Trypanosoma cruzi TCDM_07645 – EF-hand domain-containing family member C2

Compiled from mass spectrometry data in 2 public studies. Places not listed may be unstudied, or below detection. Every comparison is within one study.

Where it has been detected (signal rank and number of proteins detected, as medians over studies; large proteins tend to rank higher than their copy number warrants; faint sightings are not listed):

- cultured cells  #500 of 3400 (2 studies, 210 to 790)
- cultured cells (Trypanosoma cruzi with Rattus norvegicus)  #1100 of 3100 (1 study)

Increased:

- metacyclic trypomastigotes vs epimastigotes — Trypanosoma cruzi Sylvio X10 metacyclic trypomastigotes purified from culture vs Trypanosoma cruzi Sylvio X10 epimastigotes from axenic culture — 2.6× (n=4)
- cell-derived trypomastigotes vs epimastigotes — Trypanosoma cruzi Sylvio X10 cell culture-derived trypomastigotes from infected H9-C2 cardiomyocyte cultures vs Trypanosoma cruzi Sylvio X10 epimastigotes from axenic culture — 1.5× (n=4)